## Bacillus subtilis NCIB 3610 colonies on plates: 48 hours versus 24 hours

Colonies of the biofilm-forming Bacillus subtilis strain NCIB 3610 were harvested from agar plates after 24 or 48 hours, and whole-cell proteins were identified and counted by tandem mass spectrometry. As colonies age, nutrients run out and cells increasingly form matrix-embedded biofilm and spores.

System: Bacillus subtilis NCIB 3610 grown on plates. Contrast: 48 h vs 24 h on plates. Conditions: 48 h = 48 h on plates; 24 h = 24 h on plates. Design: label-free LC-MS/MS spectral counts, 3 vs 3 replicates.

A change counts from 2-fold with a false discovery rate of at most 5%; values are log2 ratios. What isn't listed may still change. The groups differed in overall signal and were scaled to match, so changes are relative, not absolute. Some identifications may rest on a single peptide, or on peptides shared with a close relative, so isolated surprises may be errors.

Of 2005 proteins compared, 30 were higher and 42 lower in “48 h” than in “24 h”.

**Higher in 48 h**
- Uncharacterized protein YvdQ (yvdQ) [+3.1, 3/3 agree, q=0.01]
- Uncharacterized protein YclG (yclG) [+3.0, 3/3 agree, q=0.01]
- alkaline phosphatase (WP_032677459.1) [+2.5, 3/3 agree, q=0.01]
- Uncharacterized protein YwhL (ywhL) [+2.3, 3/3 agree, q=0.04]
- Uncharacterized protein YteA (yteA) [+2.3, 3/3 agree, q=0.04]
- Spore coat protein C (cotC) [+2.1, 3/3 agree, q=0.05]
- Uncharacterized protein YgzA (ygzA) [+2.1, 3/3 agree, q=0.03]
- Oligoribonuclease NrnB (nrnB) [+2.1, 3/3 agree, q=0.02]
- Probable biofilm-surface layer protein B (bslB) [+1.8, 3/3 agree, q=0.02]
- CBS domain-containing protein (WP_009967166.1) [+1.8, 3/3 agree, q=0.03]
- ATP-dependent 6-phosphofructokinase (pfkA) [+1.7, 3/3 agree, q=0.05]
- Protein YwhK (ywhK) [+1.6, 3/3 agree, q=0.04]
- Flagellin (hag) [+1.6, 3/3 agree, q=0.01]
- hypothetical protein (WP_004398987.1) [+1.5, 3/3 agree, q=0.03]
- Cold shock protein CspD (cspD) [+1.5, 3/3 agree, q=0.03]
- Catalase X (katX) [+1.4, 3/3 agree, q=0.01]
- Minor extracellular protease Vpr (vpr) [+1.4, 3/3 agree, q=0.01]
- Uncharacterized protein YusN (yusN) [+1.4, 3/3 agree, q=0.04]
- Flagellar basal-body rod protein FlgG (flgG) [+1.3, 3/3 agree, q=0.04]
- Protein YxeE (yxeE) [+1.3, 3/3 agree, q=0.03]
- 33 kDa chaperonin (hslO) [+1.3, 3/3 agree, q=0.05]
- Ribonuclease R (rnr) [+1.3, 3/3 agree, q=0.02]
- Probable spore germination lipoprotein YlaJ (ylaJ) [+1.3, 3/3 agree, q=0.04]
- Probable spore germination lipoprotein YhcN (yhcN) [+1.3, 3/3 agree, q=0.02]
- Uncharacterized protein YpzA (ypzA) [+1.3, 3/3 agree, q=0.04]
- NAD-dependent malic enzyme 3 (malS) [+1.2, 3/3 agree, q=0.01]
- Major biofilm matrix component (tasA) [+1.2, 3/3 agree, q=0.02]
- Bacillopeptidase F (bpr) [+1.1, 3/3 agree, q=0.01]
- Stage V sporulation protein T (spoVT) [+1.1, 3/3 agree, q=0.04]

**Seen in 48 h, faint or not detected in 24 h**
- ATP synthase subunit a (atpB) [3/3 replicates]

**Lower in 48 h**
- UDP-glucosyltransferase (WP_009966676.1) [-3.8, 3/3 agree, q=0.01]
- Uncharacterized protein YqfT (yqfT) [-3.5, 3/3 agree, q=0.03]
- Putative acyl-CoA synthetase YngI (yngI) [-3.4, 3/3 agree, q=0.03]
- aspartate phosphatase (WP_003245360.1) [-3.4, 3/3 agree, q=0.02]
- Putative PTS system EIIBC component YbbF (ybbF) [-3.3, 3/3 agree, q=0.03]
- ComE operon protein 4 (comER) [-3.3, 3/3 agree, q=0.04]
- Unsaturated rhamnogalacturonyl hydrolase YesR (yesR) [-3.2, 3/3 agree, q=0.04]
- Putative UTP--glucose-1-phosphate uridylyltransferase (ytdA) [-3.2, 3/3 agree, q=0.04]
- Benzaldehyde dehydrogenase YfmT (yfmT) [-3.2, 3/3 agree, q=0.03]
- Pyrimidine-nucleoside phosphorylase (pdp) [-3.0, 3/3 agree, q=0.04]
- Dihydrolipoyllysine-residue acetyltransferase component of acetoin cleaving system (acoC) [-2.7, 3/3 agree, q=0.03]
- Uncharacterized aminotransferase YodT (yodT) [-2.6, 3/3 agree, q=0.02]
- Stage V sporulation protein R (spoVR) [-2.6, 3/3 agree, q=0.04]
- Ribulokinase (araB) [-2.6, 3/3 agree, q=0.04]
- peptide ABC transporter substrate-binding protein (WP_009968006.1) [-2.5, 3/3 agree, q=0.02]
- Tyrosine--tRNA ligase 1 (WP_003229300.1) [-2.3, 3/3 agree, q=0.02]
- Protein LiaH (liaH) [-2.3, 3/3 agree, q=0.01]
- 3-ketoacyl-CoA thiolase (fadA) [-2.2, 3/3 agree, q=0.02]
- Uncharacterized membrane protein YhaH (yhaH) [-2.1, 3/3 agree, q=0.02]
- 2-methylisocitrate lyase (mmgF) [-1.9, 3/3 agree, q=0.03]
- Cystathionine gamma-lyase (mccB) [-1.9, 3/3 agree, q=0.03]
- Uncharacterized protein YuaE (yuaE) [-1.9, 3/3 agree, q=0.01]
- asparagine synthetase B (WP_003233080.1) [-1.7, 3/3 agree, q=0.02]
- L-lysine 2,3-aminomutase (WP_004399420.1) [-1.7, 3/3 agree, q=0.02]
- Uncharacterized protein YxbC (yxbC) [-1.6, 3/3 agree, q=0.04]
- 2',3'-cyclic-nucleotide 2'-phosphodiesterase (WP_003244452.1) [-1.6, 3/3 agree, q=0.03]
- Acetyl-CoA acetyltransferase (mmgA) [-1.6, 3/3 agree, q=0.04]
- 2-oxoisovalerate dehydrogenase subunit beta (bfmBAB) [-1.5, 3/3 agree, q=0.04]
- 2-methylcitrate dehydratase (WP_009967689.1) [-1.5, 3/3 agree, q=0.02]
- Putative sugar dehydratase/epimerase YfnG (yfnG) [-1.4, 3/3 agree, q=0.03]
- Phosphoenolpyruvate carboxykinase (ATP) (pckA) [-1.3, 3/3 agree, q=0.04]
- Major intracellular serine protease (isp) [-1.2, 3/3 agree, q=0.01]
- Pyruvate carboxylase (pyc) [-1.2, 3/3 agree, q=0.01]
- betaine-aldehyde dehydrogenase (WP_009968973.1) [-1.1, 3/3 agree, q=0.04]
- ATP-dependent protease PrkA (prkA) [-1.1, 3/3 agree, q=0.03]

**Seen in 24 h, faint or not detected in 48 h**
- L-Lysine--8-amino-7-oxononanoate transaminase (bioK) [3/3 replicates]
- glutamate dehydrogenase (WP_009968999.1) [3/3 replicates]
- Putative UDP-glucose 6-dehydrogenase YtcA (ytcA) [3/3 replicates]
- Acyl-CoA dehydrogenase (mmgC) [3/3 replicates]
- Aminomethyltransferase (gcvT) [3/3 replicates]
- L-threonine 3-dehydrogenase (tdh) [3/3 replicates]
- rhamnogalacturonyl hydrolase (WP_004398797.1) [3/3 replicates]

Proteins higher at 48 hours include the spore coat protein CotC, the germination lipoproteins YlaJ and YhcN, SpoVT, and the biofilm matrix components TasA and BslB, fitting progression toward sporulation and a mature biofilm. Lower are several catabolic enzymes of fatty acid and branched-chain substrate breakdown (FadA, MmgA, MmgF, BfmBAB) and ComER. Older colonies yielded fewer identified spectra, and mature spores resist lysis, so proteins of spore interiors may be underrepresented.